Polar metabolites (HILIC negative mode) in spent culture medium of human lymphoblastoid cell lines from typically developing males

Lymphoblastoid cell lines are Epstein–Barr virus–immortalized B cells, used here as controls from typically developing males in a study of Fragile X syndrome, the disorder caused by loss of FMRP. The project links FMRP loss to reduced conversion of glutamine to glutamate and less feeding of the TCA cycle. The cells were grown in RPMI 1640 with 15% fetal bovine serum and added glutamine, and polar metabolites were extracted with methanol from the medium.

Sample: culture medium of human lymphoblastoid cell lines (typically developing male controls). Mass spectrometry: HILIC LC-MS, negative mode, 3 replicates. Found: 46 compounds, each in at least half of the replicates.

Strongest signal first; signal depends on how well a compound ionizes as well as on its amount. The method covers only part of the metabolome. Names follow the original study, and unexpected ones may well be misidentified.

- Pyroglutamic acid
- Lactic acid
- Glutamic acid
- Uric acid
- Succinic acid or Methylmalonic acid
- Aspartic acid
- Malic acid
- Glutaric acid
- Galactitol or Mannitol
- Allose or Psicose
- Mannose or Azelaic acid
- Xylitol or Arabitol
- Citric acid
- Ribitol
- Allantoin
- 3-Methylglutaconic acid
- Pyruvic acid
- 3-Methyl-2-oxovaleric acid
- Gluconic acid
- 2-Oxoglutaric acid
- Citramalic acid
- Homovanillic acid
- Imidazoleacetic acid
- Butyric acid
- Fumaric acid
- Cysteine
- N-Acetylaspartic acid
- Ascorbic acid
- AICAR-P
- Sorbitol
- Itaconic acid
- Vanylglycol
- Uridine
- Folic acid
- UMP
- AMP
- Glucose 6-phosphate
- Maltose
- Lactose
- Cellobiose
- Glucosamine 6-phosphate
- UDP
- UDP-glucose or UDP-galactose
- UDP-N-acetylglucosamine
- CDP
- GDP

Pyroglutamic acid forms spontaneously from glutamine in warm medium and during electrospray, so its strong signal need not reflect cellular production. Lactic acid is the main end product of glycolysis that proliferating cells release into the medium. Smaller signals from TCA cycle intermediates such as malate, citrate, 2-oxoglutarate and succinate (not distinguished from methylmalonic acid) are also detected.